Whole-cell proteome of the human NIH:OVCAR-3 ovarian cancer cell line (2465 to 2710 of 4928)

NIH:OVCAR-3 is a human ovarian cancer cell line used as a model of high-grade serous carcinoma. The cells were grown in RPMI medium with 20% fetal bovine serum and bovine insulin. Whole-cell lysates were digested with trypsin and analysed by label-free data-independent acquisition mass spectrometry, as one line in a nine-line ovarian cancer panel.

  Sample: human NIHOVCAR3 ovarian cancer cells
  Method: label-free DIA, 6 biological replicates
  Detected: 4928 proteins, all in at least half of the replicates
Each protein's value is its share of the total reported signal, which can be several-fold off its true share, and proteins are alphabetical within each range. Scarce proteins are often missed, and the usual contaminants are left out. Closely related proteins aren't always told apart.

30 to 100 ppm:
{"gene": "ABRAXAS2", "protein": "BRISC complex subunit Abraxas 2"}
{"gene": "ACIN1", "protein": "Apoptotic chromatin condensation inducer in the nucleus"}
{"gene": "ACOT8", "protein": "Acyl-coenzyme A thioesterase 8"}
{"gene": "ACSL1", "protein": "Long-chain-fatty-acid--CoA ligase 1"}
{"gene": "ADAM17", "protein": "Disintegrin and metalloproteinase domain-containing protein 17"}
{"gene": "ADAM9", "protein": "Disintegrin and metalloproteinase domain-containing protein 9"}
{"gene": "ADD3", "protein": "Gamma-adducin"}
{"gene": "ALPL", "protein": "Alkaline phosphatase, tissue-nonspecific isozyme"}
{"gene": "ANLN", "protein": "Anillin"}
{"gene": "ANXA6", "protein": "Annexin A6"}
{"gene": "AP2A2", "protein": "AP-2 complex subunit alpha-2"}
{"gene": "ARFGAP1", "protein": "ADP-ribosylation factor GTPase-activating protein 1"}
{"gene": "ARFGEF1", "protein": "Brefeldin A-inhibited guanine nucleotide-exchange protein 1"}
{"gene": "ARHGEF17", "protein": "Rho guanine nucleotide exchange factor 17"}
{"gene": "ARL5A", "protein": "ADP-ribosylation factor-like protein 5A"}
{"gene": "ARMT1", "protein": "Damage-control phosphatase ARMT1"}
{"gene": "ARPP19", "protein": "cAMP-regulated phosphoprotein 19"}
{"gene": "ASH2L", "protein": "Set1/Ash2 histone methyltransferase complex subunit ASH2"}
{"gene": "ATG16L1", "protein": "Autophagy-related protein 16-1"}
{"gene": "ATR", "protein": "Serine/threonine-protein kinase ATR"}
{"gene": "BCL2L1", "protein": "Bcl-2-like protein 1"}
{"gene": "BCL2L13", "protein": "Bcl-2-like protein 13"}
{"gene": "BIRC6", "protein": "Dual E2 ubiquitin-conjugating enzyme/E3 ubiquitin-protein ligase BIRC6"}
{"gene": "BLVRB", "protein": "Flavin reductase (NADPH)"}
{"gene": "BTF3L4", "protein": "Transcription factor BTF3 homolog 4"}
{"gene": "BYSL", "protein": "Bystin"}
{"gene": "CAB39", "protein": "Calcium-binding protein 39"}
{"gene": "CANT1", "protein": "Soluble calcium-activated nucleotidase 1"}
{"gene": "CAPZA2", "protein": "F-actin-capping protein subunit alpha-2"}
{"gene": "CBX8", "protein": "Chromobox protein homolog 8"}
{"gene": "CCDC43", "protein": "Coiled-coil domain-containing protein 43"}
{"gene": "CD63", "protein": "CD63 antigen"}
{"gene": "CEMIP", "protein": "Cell migration-inducing and hyaluronan-binding protein"}
{"gene": "CFAP20", "protein": "Cilia- and flagella-associated protein 20"}
{"gene": "CHM", "protein": "Rab proteins geranylgeranyltransferase component A 1"}
{"gene": "CLASP2", "protein": "CLIP-associating protein 2"}
{"gene": "CLIC5", "protein": "Chloride intracellular channel protein 5"}
{"gene": "CNBP", "protein": "CCHC-type zinc finger nucleic acid binding protein"}
{"gene": "CNOT2", "protein": "CCR4-NOT transcription complex subunit 2"}
{"gene": "COL6A3", "protein": "Collagen alpha-3(VI) chain"}
{"gene": "COMT", "protein": "Catechol O-methyltransferase"}
{"gene": "COPG2", "protein": "Coatomer subunit gamma-2"}
{"gene": "COPS5", "protein": "COP9 signalosome complex subunit 5"}
{"gene": "COPS7A", "protein": "COP9 signalosome complex subunit 7a"}
{"gene": "CRYZL1", "protein": "Quinone oxidoreductase-like protein 1"}
{"gene": "CXADR", "protein": "Coxsackievirus and adenovirus receptor"}
{"gene": "CYB5A", "protein": "Cytochrome b5"}
{"gene": "CYB5R1", "protein": "NADH-cytochrome b5 reductase 1"}
{"gene": "DBR1", "protein": "Lariat debranching enzyme"}
{"gene": "DCK", "protein": "Deoxycytidine kinase"}
{"gene": "DDX20", "protein": "Probable ATP-dependent RNA helicase DDX20"}
{"gene": "DHX29", "protein": "ATP-dependent RNA helicase DHX29"}
{"gene": "DHX36", "protein": "ATP-dependent DNA/RNA helicase DHX36"}
{"gene": "DOCK4", "protein": "Dedicator of cytokinesis protein 4"}
{"gene": "DPP7", "protein": "Dipeptidyl peptidase 2"}
{"gene": "DYNLT1", "protein": "Dynein light chain Tctex-type 1"}
{"gene": "EEFSEC", "protein": "Selenocysteine-specific elongation factor"}
{"gene": "EI24", "protein": "Etoposide-induced protein 2.4 homolog"}
{"gene": "EIF1", "protein": "Eukaryotic translation initiation factor 1"}
{"gene": "ELP2", "protein": "Elongator complex protein 2"}
{"gene": "ENDOG", "protein": "Endonuclease G, mitochondrial"}
{"gene": "ENY2", "protein": "Transcription and mRNA export factor ENY2"}
{"gene": "EXOC2", "protein": "Exocyst complex component 2"}
{"gene": "EXOC7", "protein": "Exocyst complex component 7"}
{"gene": "EXOC8", "protein": "Exocyst complex component 8"}
{"gene": "FADS2", "protein": "Acyl-CoA 6-desaturase"}
{"gene": "FBXO7", "protein": "F-box only protein 7"}
{"gene": "FHL2", "protein": "Four and a half LIM domains protein 2"}
{"gene": "FKBP9", "protein": "Peptidyl-prolyl cis-trans isomerase FKBP9"}
{"gene": "FOCAD", "protein": "Focadhesin"}
{"gene": "FOXK1", "protein": "Forkhead box protein K1"}
{"gene": "FSTL1", "protein": "Follistatin-related protein 1"}
{"gene": "GAA", "protein": "Lysosomal alpha-glucosidase"}
{"gene": "GBF1", "protein": "Golgi-specific brefeldin A-resistance guanine nucleotide exchange factor 1"}
{"gene": "GEMIN5", "protein": "Gem-associated protein 5"}
{"gene": "GIGYF2", "protein": "GRB10-interacting GYF protein 2"}
{"gene": "GLDC", "protein": "Glycine dehydrogenase (decarboxylating), mitochondrial"}
{"gene": "GMPPA", "protein": "Mannose-1-phosphate guanylyltransferase regulatory subunit alpha"}
{"gene": "GNAI1", "protein": "Guanine nucleotide-binding protein G(i) subunit alpha-1"}
{"gene": "GOLGA7", "protein": "Golgin subfamily A member 7"}
{"gene": "GOSR1", "protein": "Golgi SNAP receptor complex member 1"}
{"gene": "GOSR2", "protein": "Golgi SNAP receptor complex member 2"}
{"gene": "GPRC5A", "protein": "Retinoic acid-induced protein 3"}
{"gene": "GTF2B", "protein": "Transcription initiation factor IIB"}
{"gene": "GTF3C5", "protein": "General transcription factor 3C polypeptide 5"}
{"gene": "HAGH", "protein": "Hydroxyacylglutathione hydrolase, mitochondrial"}
{"gene": "HBS1L", "protein": "HBS1-like protein"}
{"gene": "HDAC2", "protein": "Histone deacetylase 2"}
{"gene": "HDAC7", "protein": "Histone deacetylase 7"}
{"gene": "HDDC2", "protein": "5'-deoxynucleotidase HDDC2"}
{"gene": "HDHD3", "protein": "Haloacid dehalogenase-like hydrolase domain-containing protein 3"}
{"gene": "HIF1AN", "protein": "Hypoxia-inducible factor 1-alpha inhibitor"}
{"gene": "HKDC1", "protein": "Hexokinase HKDC1"}
{"gene": "HLA-A", "protein": "HLA class I histocompatibility antigen, A alpha chain"}
{"gene": "HLA-C", "protein": "HLA class I histocompatibility antigen, C alpha chain"}
{"gene": "HMGN1", "protein": "Non-histone chromosomal protein HMG-14"}
{"gene": "HSPA14", "protein": "Heat shock 70 kDa protein 14"}
{"gene": "HSPG2", "protein": "Basement membrane-specific heparan sulfate proteoglycan core protein"}
{"gene": "HTATSF1", "protein": "17S U2 SnRNP complex component HTATSF1"}
{"gene": "ILKAP", "protein": "Integrin-linked kinase-associated serine/threonine phosphatase 2C"}
{"gene": "IMPA2", "protein": "Inositol monophosphatase 2"}
{"gene": "INTS1", "protein": "Integrator complex subunit 1"}
{"gene": "IVNS1ABP", "protein": "Influenza virus NS1A-binding protein"}
{"gene": "KIF13B", "protein": "Kinesin-like protein KIF13B"}
{"gene": "KRI1", "protein": "Protein KRI1 homolog"}
{"gene": "LAMA3", "protein": "Laminin subunit alpha-3"}
{"gene": "LAMTOR5", "protein": "Ragulator complex protein LAMTOR5"}
{"gene": "LEMD3", "protein": "Inner nuclear membrane protein Man1"}
{"gene": "LIG1", "protein": "DNA ligase 1"}
{"gene": "LMAN2L", "protein": "VIP36-like protein"}
{"gene": "LRRC8A", "protein": "Volume-regulated anion channel subunit LRRC8A"}
{"gene": "LRWD1", "protein": "Leucine-rich repeat and WD repeat-containing protein 1"}
{"gene": "LZTFL1", "protein": "Leucine zipper transcription factor-like protein 1"}
{"gene": "MACC1", "protein": "Metastasis-associated in colon cancer protein 1"}
{"gene": "MAP3K4", "protein": "Mitogen-activated protein kinase kinase kinase 4"}
{"gene": "MARCHF5", "protein": "E3 ubiquitin-protein ligase MARCHF5"}
{"gene": "MDN1", "protein": "Midasin"}
{"gene": "MEMO1", "protein": "Protein MEMO1"}
{"gene": "MEOX2", "protein": "Homeobox protein MOX-2"}
{"gene": "MGST3", "protein": "Glutathione S-transferase 3, mitochondrial"}
{"gene": "MIEN1", "protein": "Migration and invasion enhancer 1"}
{"gene": "MIPEP", "protein": "Mitochondrial intermediate peptidase"}
{"gene": "MON2", "protein": "Protein MON2 homolog"}
{"gene": "MRPL55", "protein": "Large ribosomal subunit protein mL55"}
{"gene": "MRPL9", "protein": "Large ribosomal subunit protein bL9m"}
{"gene": "MRPS25", "protein": "Small ribosomal subunit protein mS25"}
{"gene": "MRPS26", "protein": "Small ribosomal subunit protein mS26"}
{"gene": "MRPS34", "protein": "Small ribosomal subunit protein mS34"}
{"gene": "NAGLU", "protein": "Alpha-N-acetylglucosaminidase"}
{"gene": "NAPRT", "protein": "Nicotinate phosphoribosyltransferase"}
{"gene": "NDC1", "protein": "Nucleoporin NDC1"}
{"gene": "NDRG1", "protein": "Protein NDRG1"}
{"gene": "NDUFA5", "protein": "NADH dehydrogenase [ubiquinone] 1 alpha subcomplex subunit 5"}
{"gene": "NDUFAF3", "protein": "NADH dehydrogenase [ubiquinone] 1 alpha subcomplex assembly factor 3"}
{"gene": "NENF", "protein": "Neudesin"}
{"gene": "NF1", "protein": "Neurofibromin"}
{"gene": "NFYC", "protein": "Nuclear transcription factor Y subunit gamma"}
{"gene": "NIBAN1", "protein": "Protein Niban 1"}
{"gene": "NMRAL1", "protein": "NmrA-like family domain-containing protein 1"}
{"gene": "NOL6", "protein": "Nucleolar protein 6"}
{"gene": "NOL7", "protein": "U3 small nucleolar RNA-associated protein NOL7"}
{"gene": "NOP14", "protein": "Nucleolar protein 14"}
{"gene": "NPC2", "protein": "NPC intracellular cholesterol transporter 2"}
{"gene": "NUMB", "protein": "Protein numb homolog"}
{"gene": "NUP50", "protein": "Nuclear pore complex protein Nup50"}
{"gene": "OSBPL10", "protein": "Oxysterol-binding protein-related protein 10"}
{"gene": "P4HA1", "protein": "Prolyl 4-hydroxylase subunit alpha-1"}
{"gene": "PABPN1", "protein": "Polyadenylate-binding protein 2"}
{"gene": "PACSIN3", "protein": "Protein kinase C and casein kinase substrate in neurons protein 3"}
{"gene": "PAK1IP1", "protein": "p21-activated protein kinase-interacting protein 1"}
{"gene": "PDCL", "protein": "Phosducin-like protein"}
{"gene": "PDS5A", "protein": "Sister chromatid cohesion protein PDS5 homolog A"}
{"gene": "PDXDC1", "protein": "Pyridoxal-dependent decarboxylase domain-containing protein 1"}
{"gene": "PIK3C3", "protein": "Phosphatidylinositol 3-kinase catalytic subunit type 3"}
{"gene": "PIK3R4", "protein": "Phosphoinositide 3-kinase regulatory subunit 4"}
{"gene": "PKLR", "protein": "Pyruvate kinase PKLR"}
{"gene": "PKN2", "protein": "Serine/threonine-protein kinase N2"}
{"gene": "PNPLA6", "protein": "Patatin-like phospholipase domain-containing protein 6"}
{"gene": "POLD1", "protein": "DNA polymerase delta catalytic subunit"}
{"gene": "POLRMT", "protein": "DNA-directed RNA polymerase, mitochondrial"}
{"gene": "POP4", "protein": "Ribonuclease P protein subunit p29"}
{"gene": "PPIL4", "protein": "Peptidyl-prolyl cis-trans isomerase-like 4"}
{"gene": "PPP2R1B", "protein": "Serine/threonine-protein phosphatase 2A 65 kDa regulatory subunit A beta isoform"}
{"gene": "PPP4R3B/PPP4R3A", "protein": "Serine/threonine-protein phosphatase 4 regulatory subunit 3B"}
{"gene": "PRKAR2B", "protein": "cAMP-dependent protein kinase type II-beta regulatory subunit"}
{"gene": "PRKRA", "protein": "Interferon-inducible double-stranded RNA-dependent protein kinase activator A"}
{"gene": "PRRC2A", "protein": "Protein PRRC2A"}
{"gene": "PTGFRN", "protein": "Prostaglandin F2 receptor negative regulator"}
{"gene": "PTPN6", "protein": "Tyrosine-protein phosphatase non-receptor type 6"}
{"gene": "Q6ZSR9", "protein": "Uncharacterized protein FLJ45252"}
{"gene": "RAB9A", "protein": "Ras-related protein Rab-9A"}
{"gene": "RBM10", "protein": "RNA-binding protein 10"}
{"gene": "RBM28", "protein": "RNA-binding protein 28"}
{"gene": "RBM3", "protein": "RNA-binding protein 3"}
{"gene": "RBM6", "protein": "RNA-binding protein 6"}
{"gene": "RCOR1", "protein": "REST corepressor 1"}
{"gene": "RCOR3/RCOR1", "protein": "REST corepressor 3"}
{"gene": "RHOF", "protein": "Rho-related GTP-binding protein RhoF"}
{"gene": "RIPOR1", "protein": "Rho family-interacting cell polarization regulator 1"}
{"gene": "RMDN3", "protein": "Regulator of microtubule dynamics protein 3"}
{"gene": "RPF2", "protein": "Ribosome production factor 2 homolog"}
{"gene": "RPRD1A", "protein": "Regulation of nuclear pre-mRNA domain-containing protein 1A"}
{"gene": "RPRD2", "protein": "Regulation of nuclear pre-mRNA domain-containing protein 2"}
{"gene": "RPS6KB1", "protein": "Ribosomal protein S6 kinase beta-1"}
{"gene": "RUFY1", "protein": "RUN and FYVE domain-containing protein 1"}
{"gene": "RUSF1", "protein": "RUS family member 1"}
{"gene": "S100A4", "protein": "Protein S100-A4"}
{"gene": "SCAF4", "protein": "SR-related and CTD-associated factor 4"}
{"gene": "SCAMP4", "protein": "Secretory carrier-associated membrane protein 4"}
{"gene": "SCD", "protein": "Stearoyl-CoA desaturase"}
{"gene": "SEPTIN11", "protein": "Septin-11"}
{"gene": "SF3A2", "protein": "Splicing factor 3A subunit 2"}
{"gene": "SH3BP4", "protein": "SH3 domain-binding protein 4"}
{"gene": "SH3GLB1", "protein": "Endophilin-B1"}
{"gene": "SH3PXD2B", "protein": "SH3 and PX domain-containing protein 2B"}
{"gene": "SHC1", "protein": "SHC-transforming protein 1"}
{"gene": "SHROOM1", "protein": "Protein Shroom1"}
{"gene": "SLAIN2", "protein": "SLAIN motif-containing protein 2"}
{"gene": "SLC25A20", "protein": "Mitochondrial carnitine/acylcarnitine carrier protein"}
{"gene": "SLC25A22", "protein": "Mitochondrial glutamate carrier 1"}
{"gene": "SLC25A33", "protein": "Solute carrier family 25 member 33"}
{"gene": "SLC30A7", "protein": "Zinc transporter 7"}
{"gene": "SLC39A10", "protein": "Zinc transporter ZIP10"}
{"gene": "SLC7A1", "protein": "High affinity cationic amino acid transporter 1"}
{"gene": "SLX9", "protein": "Ribosome biogenesis protein SLX9 homolog"}
{"gene": "SMARCA4", "protein": "SWI/SNF-related matrix-associated actin-dependent regulator of chromatin subfamily A member 4"}
{"gene": "SNX6", "protein": "Sorting nexin-6"}
{"gene": "SPAG9", "protein": "C-Jun-amino-terminal kinase-interacting protein 4"}
{"gene": "SPATS2L", "protein": "SPATS2-like protein"}
{"gene": "SPOUT1", "protein": "28S rRNA (uridine-N(3))-methyltransferase"}
{"gene": "SRC", "protein": "Proto-oncogene tyrosine-protein kinase Src"}
{"gene": "STK24", "protein": "Serine/threonine-protein kinase 24"}
{"gene": "STK26", "protein": "Serine/threonine-protein kinase 26"}
{"gene": "STXBP2", "protein": "Syntaxin-binding protein 2"}
{"gene": "SUGP2", "protein": "SURP and G-patch domain-containing protein 2"}
{"gene": "SWAP70", "protein": "Switch-associated protein 70"}
{"gene": "TBL2", "protein": "Transducin beta-like protein 2"}
{"gene": "TGM2", "protein": "Protein-glutamine gamma-glutamyltransferase 2"}
{"gene": "THBS1", "protein": "Thrombospondin-1"}
{"gene": "THOC3", "protein": "THO complex subunit 3"}
{"gene": "TMX3", "protein": "Protein disulfide-isomerase TMX3"}
{"gene": "TNPO3", "protein": "Transportin-3"}
{"gene": "TPD52L1", "protein": "Tumor protein D53"}
{"gene": "TRIP12", "protein": "E3 ubiquitin-protein ligase TRIP12"}
{"gene": "TRIR", "protein": "Telomerase RNA component interacting RNase"}
{"gene": "TRMT6", "protein": "tRNA (adenine(58)-N(1))-methyltransferase non-catalytic subunit TRM6"}
{"gene": "TSNAX", "protein": "Translin-associated protein X"}
{"gene": "TSTD1", "protein": "Thiosulfate:glutathione sulfurtransferase"}
{"gene": "TUBG1", "protein": "Tubulin gamma-1 chain"}
{"gene": "UAP1", "protein": "UDP-N-acetylhexosamine pyrophosphorylase"}
{"gene": "UBE2L6", "protein": "Ubiquitin/ISG15-conjugating enzyme E2 L6"}
{"gene": "UBE2R2", "protein": "Ubiquitin-conjugating enzyme E2 R2"}
{"gene": "UBQLN1", "protein": "Ubiquilin-1"}
{"gene": "UBXN4", "protein": "UBX domain-containing protein 4"}
{"gene": "URI1", "protein": "Unconventional prefoldin RPB5 interactor 1"}
{"gene": "USP3", "protein": "Ubiquitin carboxyl-terminal hydrolase 3"}
{"gene": "USP48", "protein": "Ubiquitin carboxyl-terminal hydrolase 48"}
{"gene": "VPS35L", "protein": "VPS35 endosomal protein-sorting factor-like"}
{"gene": "WAPL", "protein": "Wings apart-like protein homolog"}
{"gene": "WASF2", "protein": "Actin-binding protein WASF2"}
{"gene": "WASL", "protein": "Actin nucleation-promoting factor WASL"}
{"gene": "WDR6", "protein": "tRNA (34-2'-O)-methyltransferase regulator WDR6"}
{"gene": "ZC3H4", "protein": "Zinc finger CCCH domain-containing protein 4"}
{"gene": "ZC3HAV1L", "protein": "Zinc finger CCCH-type antiviral protein 1-like"}
{"gene": "ZCCHC8", "protein": "Zinc finger CCHC domain-containing protein 8"}
{"gene": "ZRANB2", "protein": "Zinc finger Ran-binding domain-containing protein 2"}